== Saccharomyces cerevisiae ECM32 – Putative ATP-dependent RNA helicase ECM32 [P32644] ==

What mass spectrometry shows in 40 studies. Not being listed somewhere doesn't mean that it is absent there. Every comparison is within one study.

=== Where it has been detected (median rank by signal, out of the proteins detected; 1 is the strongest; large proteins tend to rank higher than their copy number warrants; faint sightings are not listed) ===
* cultured cells	no. 1800 of 3800 (33 studies, middle half 1500 to 2300)

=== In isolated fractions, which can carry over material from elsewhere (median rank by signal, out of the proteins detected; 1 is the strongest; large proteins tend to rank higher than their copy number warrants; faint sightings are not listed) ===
* cultured cells, carbonate-washed membranes	no. 260 of 2900 (1 study)
* cultured cells, crude membranes	no. 330 of 3500 (1 study)
* cultured cells, chromatin	no. 590 of 4300 (2 studies, 550 to 630)
* cultured cells, vacuolar membrane	no. 780 of 2600 (1 study)

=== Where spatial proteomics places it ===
* cytosol	yeast cells

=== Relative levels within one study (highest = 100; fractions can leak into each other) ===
* fractions of cultured cells: carbonate-washed membranes 100, crude membranes 80, whole 44, ER membranes, Rtn1 immunoisolation 29

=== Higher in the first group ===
* tunicamycin (4 h) vs untreated — wild-type Saccharomyces cerevisiae cells grown in SCD medium — 2.3-fold (n=4)
* tunicamycin (4 h) vs untreated, in rpn4 deletion cells — wild-type Saccharomyces cerevisiae cells grown in SCD medium — 1.6-fold (n=4)
* 2 h recovery vs YPE growth, wild type — Saccharomyces cerevisiae cells — 1.6-fold (n=3)

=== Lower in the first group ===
* Zeocin vs untreated, in wild-type cells — chromatin fraction of alpha-factor G1-arrested Saccharomyces cerevisiae cells — 1.3-fold (n=3)
* ethanol vs glucose as carbon source, wild type — Saccharomyces cerevisiae cells — 1.7-fold (n=4)

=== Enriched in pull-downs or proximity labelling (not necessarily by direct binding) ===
* HA-PUB1 WT pull-down vs background control pull-down — anti-HA pull-downs from Saccharomyces cerevisiae cell lysates — 11-fold (n=5)
* telomeric DNA bait vs control DNA bait pull-down — pull-downs with DNA baits from soluble protein extracts of wild-type Saccharomyces cerevisiae cells — 19-fold (n=4)

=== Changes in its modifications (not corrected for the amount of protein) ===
* S211 phosphorylation (P32644): nitrogen starvation vs exponential growth, wild type — Saccharomyces cerevisiae wild-type cells grown in synthetic dextrose complete medium — 1.7-fold lower (n=6)
* S212 phosphorylation (P32644): rapamycin for 1 h vs untreated, in npr1 deletion cells — Saccharomyces cerevisiae cells grown in synthetic dextrose complete medium — 1.8-fold higher (n=3)
* S212 phosphorylation (P32644): nitrogen starvation vs exponential growth, wild type — Saccharomyces cerevisiae wild-type cells grown in synthetic dextrose complete medium — 2.2-fold lower (n=6)
* S392 phosphorylation (P32644): starvation vs exponential growth — Saccharomyces cerevisiae BY4741 cells — quantified only in Exponential (n=2)
* S397 phosphorylation (P32644): rapamycin for 1 h vs untreated, in npr1 deletion cells — Saccharomyces cerevisiae cells grown in synthetic dextrose complete medium — 4.2-fold higher (n=3)
* T469 phosphorylation (P32644): nitrogen starvation vs exponential growth, wild type — Saccharomyces cerevisiae wild-type cells grown in synthetic dextrose complete medium — 1.6-fold higher (n=6)